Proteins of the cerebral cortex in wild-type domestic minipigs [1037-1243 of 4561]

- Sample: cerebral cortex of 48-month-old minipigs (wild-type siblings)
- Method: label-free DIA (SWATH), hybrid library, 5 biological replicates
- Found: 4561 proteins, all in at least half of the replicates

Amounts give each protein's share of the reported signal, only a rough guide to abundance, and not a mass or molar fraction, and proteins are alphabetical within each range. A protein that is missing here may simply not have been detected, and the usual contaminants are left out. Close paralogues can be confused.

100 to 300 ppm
- A0A5G2R996 KASH domain-containing protein
- ABLIM1 Actin binding LIM protein 1 [F1S4V5]
- ACADSB Short/branched chain specific acyl-CoA dehydrogenase, mitochondrial [F1SED0]
- ACSBG1 Long-chain-fatty-acid--CoA ligase ACSBG1 [F1RKU1]
- ACSF2 Medium-chain acyl-CoA ligase ACSF2, mitochondrial [A0A287B956]
- ACTN2 F-actin cross-linking protein [F1RHL9]
- ADAP1 ArfGAP with dual PH domains 1 [F1RIX6]
- ADSS1 Adenylosuccinate synthetase isozyme 1 [A0A287BAF3]
- AGAP2 Arf-GAP with GTPase, ANK repeat and PH domain-containing protein 2 [A0A287BC30]
- AHCYL2 Adenosylhomocysteinase like 2 [F1SMQ4]
- AIP AH receptor-interacting protein [A0A4X1T3G1]
- AKR7A2 Aflatoxin B1 aldehyde reductase member 4 [F1SUP1]
- ALCAM CD166 antigen [A0A5K1UB60]
- ALDH3A2 Aldehyde dehydrogenase family 3 member A2 [A0A287BBJ7]
- AMPD2 AMP deaminase [A0A287B3Q0]
- ANP32A Acidic leucine-rich nuclear phosphoprotein 32 family member [A0A8D1TT21]
- ANXA1 Annexin [F1SJB5]
- ANXA4 Annexin A4 [P08132]
- AP1G1 AP-1 complex subunit gamma [F1S3C7]
- ARCN1 Coatomer subunit delta [A0A287AL76]
- ARHGAP35 Rho GTPase-activating protein 35 [F1RM07]
- ARHGEF2 Rho guanine nucleotide exchange factor 2 [B2DCZ9]
- ARL3 ADP-ribosylation factor-like protein 3 [Q52NJ4]
- ATCAY ATCAY kinesin light chain interacting caytaxin [A0A4X1VS63]
- ATP1B3 Sodium/potassium-transporting ATPase subunit beta [A0A287B5A2]
- ATP8A1 Phospholipid-transporting ATPase [A0A5G2RAC3]
- AVL9 AVL9 cell migration associated [A0A286ZLH6]
- BCAP31 B-cell receptor-associated protein [F1S2A8]
- BCAS1 Brain enriched myelin associated protein 1 [A0A287BI58]
- BCAT1 Branched-chain-amino-acid aminotransferase [A0A287AWV7]
- BPNT1 3'(2'),5'-bisphosphate nucleotidase 1 [A0A287A722]
- C1QBP Complement component 1 Q subcomponent-binding protein, mitochondrial [A0A0D5BWD2]
- CAMKK1 calcium/calmodulin-dependent protein kinase [F1RGR1]
- CAPN1 Calpain-1 catalytic subunit [P35750]
- CASK Peripheral plasma membrane protein CASK [A0A5G2RAD8]
- CEP170 Centrosomal protein of 170 kDa [A0A287AIA1]
- CIAPIN1 Anamorsin [I3L704]
- CLYBL Citramalyl-CoA lyase, mitochondrial [A0A287ABH0]
- COPS6 COP9 signalosome complex subunit 6 [A7TX81]
- COPS8 COP9 signalosome complex subunit 8 [A0A8D0U0L0]
- CORO1A Coronin [A0A287BDS7]
- COTL1 Coactosin-like protein [A0A287AJU1]
- CRAT Carnitine O-acetyltransferase [A0A286ZRC3]
- CRYL1 Lambda-crystallin homolog [Q8SQ26]
- CSE1L Exportin-2 [I3LPP4]
- CTNNA1 Catenin alpha-1 [A0A8D1G1G9]
- CTNND1 Catenin delta 1 [A0A5G2QJC4]
- CYB5R1 cytochrome-b5 reductase [A0A286ZXF1]
- DCTN4 Dynactin subunit 4 [A0A4X1TB62]
- DDX6 Probable ATP-dependent RNA helicase DDX6 [F1SAJ5]
- DECR1 2,4-dienoyl-CoA reductase [(3E)-enoyl-CoA-producing], mitochondrial [A0A5G2R5W7]
- DHRS11 Dehydrogenase/reductase SDR family member 11 [F1S1B9]
- DIP2B Disco interacting B [A0A5G2Q7V8]
- DLG3 Discs large MAGUK scaffold protein 3 [A0A286ZJC1]
- DNAJB1 DnaJ heat shock protein family (Hsp40) member B1 [A0A4X1V5G4]
- DNM2 Dynamin-2 [A0A287B8X7]
- DNPEP Aspartyl aminopeptidase [A0A287B1J1]
- DPP3 Dipeptidyl peptidase 3 [A0A5G2RLJ6]
- DUSP3 Dual specificity protein phosphatase [A0A480UG54]
- ECHDC1 Ethylmalonyl-CoA decarboxylase [A0A4X1UF11]
- EEA1 Early endosome antigen 1 [A0A5G2RJ76]
- EFHD2 EF-hand domain family member D2 [F1SUW3]
- EIF4G3 Eukaryotic translation initiation factor 4 gamma 3 [A0A287AF76]
- ELAVL1 ELAV-like protein [D3K5N7]
- EXOC2 Exocyst complex component 2 [F1RXP8]
- F1SNX3 Catenin alpha-2
- GDAP1L1 Ganglioside induced differentiation associated protein 1 like 1 [A0A286ZNL7]
- GIT1 GIT ArfGAP 1 [F1RN87]
- GNB5 Guanine nucleotide-binding protein subunit beta-5 [A0A5G2RJA5]
- GNG7 Guanine nucleotide-binding protein subunit gamma [A0A287AHC5]
- GPD1 Glycerol-3-phosphate dehydrogenase [NAD(+)] [A0A4X1WCQ0]
- GPD1L Glycerol-3-phosphate dehydrogenase [NAD(+)] [A0A8D0R9P0]
- GRIA2 Glutamate receptor [A0A287AMC2]
- GRK2 G protein-coupled receptor kinase [A0A5G2QNH5]
- GSK3B Glycogen synthase kinase-3 beta [I6YP72]
- GSPT1 Eukaryotic peptide chain release factor GTP-binding subunit ERF3A isoform 1 [I3LNK5]
- GUK1 Guanylate kinase [P31006]
- H2AC25 Histone H2A [A0A287BFK0]
- HDGF Heparin binding growth factor [F1RHJ2]
- HEBP1 Heme-binding protein 1 [Q5ISC6]
- HEPACAM Hepatic and glial cell adhesion molecule [A0A8D1DU76]
- HIP1R Huntingtin-interacting protein 1-related protein [F1REX8]
- HNRNPC Heterogeneous nuclear ribonucleoproteins C1/C2 isoform X1 [I3LK71]
- HNRNPR Heterogeneous nuclear ribonucleoprotein R isoform X2 [M3V815]
- HOMER1 Homer protein homolog 1 [A0A4X1T413]
- HSPB6 Heat shock protein beta-6 [A0A287AQR8]
- ILF2 Interleukin enhancer-binding factor 2 [K7GS49]
- IQSEC1 IQ motif and Sec7 domain ArfGEF 1 [A0A287BK53]
- IRGQ Immunity related GTPase Q [A0A287BJ85]
- ITSN1 Intersectin-1 [A0A5G2QFN5]
- KIF2A Kinesin-like protein [A0A286ZJI6]
- KLC2 Kinesin light chain 2 [A0A287A561]
- LXN Latexin [I3LN84]
- LZTFL1 Leucine zipper transcription factor-like protein 1 [A0A4X1T8S2]
- MAOA Amine oxidase [flavin-containing] A [A0A5G2QF04]
- MAPK15 Mitogen-activated protein kinase 15 [A0A5G2R929]
- MINK1 non-specific serine/threonine protein kinase [A0A286ZWA4]
- MON1A Vacuolar fusion protein MON1 homolog [I3LLG1]
- MT-CO1 Cytochrome c oxidase subunit 1 [O79876]
- MYEF2 Myelin expression factor 2 [A0A287BCK9]
- NCEH1 Neutral cholesterol ester hydrolase 1 [A0A287A310]
- NDUFAB1 Acyl carrier protein [A0A287AAR5]
- NDUFB6 NADH dehydrogenase [ubiquinone] 1 beta subcomplex subunit 6 [A0A480KM09]
- NDUFS5 NADH dehydrogenase [ubiquinone] iron-sulfur protein 5 [F1SV23]
- NDUFV3 NADH:ubiquinone oxidoreductase subunit V3 [A0A287AWH6]
- NIF3L1 NIF3-like protein 1 [A0A287B238]
- NPTX1 Neuronal pentraxin 1 [F1RZA8]
- NTM Neurotrimin [A0A287AAC2]
- NUDT5 ADP-sugar pyrophosphatase [A0A480XE17]
- OSBPL1A Oxysterol-binding protein [F1SBB0]
- PAK3 Serine/threonine-protein kinase PAK 3 [A0A287BNI8]
- PDE1A Phosphodiesterase [A0A5G2QEZ9]
- PDIA4 Protein disulfide-isomerase [F1SAD9]
- PFDN6 Prefoldin subunit 6 [F1RZT2]
- PGP Glycerol-3-phosphate phosphatase [A0A287BDT8]
- PITHD1 PITH domain-containing protein 1 [I3L9H4]
- PLXNB1 Plexin-B1 [F1SLI0]
- PNPO Pyridoxine-5'-phosphate oxidase [A0A5G2Q828]
- PPM1E Protein phosphatase 1E [I3LNY3]
- PPP1CB Serine/threonine-protein phosphatase PP1-beta catalytic subunit [P61292]
- PPP2R5C Serine/threonine-protein phosphatase 2A 56 kDa regulatory subunit [A0A480SUS1]
- PRKAR1A cAMP-dependent protein kinase type I-alpha regulatory subunit [P07802]
- PRPSAP1 Phosphoribosyl pyrophosphate synthetase associated protein 1 [F1RWP0]
- PRXL2B Prostamide/prostaglandin F synthase [A9CQL8]
- PSMC1 26S proteasome regulatory subunit 4 [F2Z5J1]
- PSMD13 26S proteasome non-ATPase regulatory subunit 13 [A0A4X1VZI2]
- PTMS Parathymosin [A0A287B883]
- PUDP Pseudouridine-5'-phosphatase [I3LS97]
- PYCR3 Pyrroline-5-carboxylate reductase [A0A287A3W3]
- QARS1 Glutamine--tRNA ligase [M3TYW5]
- RAB18 Ras-related protein Rab-18 [I3LC07]
- RAB3B small monomeric GTPase [F1S6G3]
- RABEP1 Rab GTPase-binding effector protein 1 [A0A287A3T3]
- RPL10A Ribosomal protein [A0A4X1T0H0]
- RPL22 Large ribosomal subunit protein eL22 [P67985]
- RPL4 Large ribosomal subunit protein uL4 [A0A8D1S998]
- RPN1 Dolichyl-diphosphooligosaccharide--protein glycosyltransferase subunit 1 [A0A480VU46]
- RPS13 Small ribosomal subunit protein uS15 [A0A4X1TFR5]
- RPS27A Ubiquitin-ribosomal protein eS31 fusion protein [A0A287AZA7]
- RUSC1 Farnesyl pyrophosphate synthase [A0A287AWX3]
- SBDS Ribosome maturation protein SBDS [F1RJJ3]
- SCCPDH Saccharopine dehydrogenase-like oxidoreductase [F1S8P1]
- SEPTIN10 Septin [I3LBW6]
- SGTB Small glutamine-rich tetratricopeptide repeat-containing protein beta [A0A286ZNJ9]
- SHTN1 Shootin-1 [A0A8D0X225]
- SLC1A6 Amino acid transporter [F1SAN3]
- SLC32A1 Vesicular inhibitory amino acid transporter [F1SDX2]
- SLC39A10 Solute carrier family 39 member 10 [A0A287ARV1]
- SLC6A17 Transporter [F1S617]
- SLK non-specific serine/threonine protein kinase [A0A287APG0]
- SNX1 Sorting nexin-1 [A0A480LB97]
- SNX3 Sorting nexin 3 [A0A5G2R8V6]
- SPAG9 C-Jun-amino-terminal kinase-interacting protein 4 [A0A287BLH2]
- SQOR Sulfide:quinone oxidoreductase, mitochondrial [F1SN58]
- SRSF1 Serine/arginine-rich splicing factor 1 [Q3YLA6]
- TBCD Tubulin-specific chaperone D [F1RZZ1]
- TECPR1 Tectonin beta-propeller repeat-containing protein 1 [A0A8W4FI89]
- TIMM9 Mitochondrial import inner membrane translocase subunit [F1SSK4]
- TIPRL TIP41-like protein [A0A4X1V4M0]
- TJP1 Zona occludens protein 1 [A0A287BF71]
- TKFC Triokinase/FMN cyclase [F1RKQ4]
- TNIK non-specific serine/threonine protein kinase [A0A287BA39]
- TPMT Thiopurine S-methyltransferase [F1RUH7]
- TSFM Elongation factor Ts, mitochondrial [A0A5G2QFS9]
- TTLL12 Tubulin tyrosine ligase like 12 [A0A5G2QLE8]
- UBQLN1 Ubiquilin 1 [A0A287B231]
- UGGT1 UDP-glucose ceramide glucosyltransferase-like 1 [A0A8D1UC68]
- UQCRQ Cytochrome b-c1 complex subunit 8 [A0A4X1UYT9]
- USP7 Ubiquitin carboxyl-terminal hydrolase 7 [F1RKZ6]
- VTA1 Vacuolar protein sorting-associated protein VTA1 homolog [A0A287AY26]
- WDR20 WD repeat-containing protein 20 [A0A287BE44]
- WDR37 WD repeat-containing protein 37 [A0A286ZXF5]
- WDR44 WD repeat-containing protein 44 [A0A5G2QWB1]
- WDR48 WD repeat-containing protein 48 [A0A5G2R3A9]

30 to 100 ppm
- AP3M2 AP-3 complex subunit mu-2 [A0A5G2R533]
- ATIC Bifunctional purine biosynthesis protein ATIC [B3VMR0]
- ATP6V1D V-type proton ATPase subunit D [A0A8D1QK84]
- CA4 Carbonic anhydrase 4 [F1S1C3]
- CEP170B Centrosomal protein 170B [F1S971]
- COPS3 COP9 signalosome complex subunit 3 [A0A287ABP7]
- ELAVL4 ELAV-like protein [A0A4X1WAV2]
- FBXO2 F-box protein 2 [A0A287ACF2]
- HGS Hepatocyte growth factor-regulated tyrosine kinase substrate [A0A286ZNN3]
- KCNAB2 Voltage-gated potassium channel subunit beta-2 [I3LP21]
- KGD4 Alpha-ketoglutarate dehydrogenase subunit 4 [A0A8D1N461]
- MTCL3 MTCL family member 3 [F1S2X4]
- MVB12B Multivesicular body subunit 12B [A0A287AAQ1]
- NIT1 Deaminated glutathione amidase [A0A287A424]
- NPTXR Neuronal pentraxin receptor [F1SNX9]
- PCCB Propionyl-CoA carboxylase beta chain, mitochondrial [P79384]
- PGM3 Phosphoacetylglucosamine mutase [F1RQM2]
- PIN1 Peptidyl-prolyl cis-trans isomerase [A0A8W4F7W8]
- PITRM1 Presequence protease, mitochondrial [A0A287A0U2]
- PPT1 Palmitoyl-protein thioesterase 1 [A0A4X1VTR6]
- PRKCA Protein kinase C [F1RV14]
- PRKCSH Glucosidase 2 subunit beta [F1S596]
- PSME1 Proteasome activator complex subunit 1 [Q64L94]
- PSPC1 Paraspeckle component 1 [A0A286ZKW2]
- PTK2 Focal adhesion kinase 1 [A0A287AJL8]
- RTCA RNA 3'-terminal phosphate cyclase [F1S564]
- SACS Sacsin [A0A286ZMI9]
- SH3GL1 Endophilin-A2 [F1S7L8]
- SRGAP2 SLIT-ROBO Rho GTPase-activating protein 2 [A0A287B3E0]
- STMN2 Stathmin [A0A4X1UIT3]
- TAGLN2 Transgelin [A0A4X1VV05]
- TPP2 Tripeptidyl-peptidase 2 [A0A287AL38]
- VGF VGF nerve growth factor inducible [A0A287B049]